## Chlorocebus sabaeus 3-hydroxybutyrate dehydrogenase 1 (BDH1)

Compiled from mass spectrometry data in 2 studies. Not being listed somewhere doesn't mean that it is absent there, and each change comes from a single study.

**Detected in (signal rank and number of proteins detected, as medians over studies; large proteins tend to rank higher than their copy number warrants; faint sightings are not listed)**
* COS-7 cells: no. 2000 of 7900 (1 study)
* Vero E6 cells: no. 3600 of 6100 (1 study)
* Vero E6 cells (Chlorocebus sabaeus with Severe acute respiratory syndrome coronavirus 2): no. 3700 of 6100 (1 study)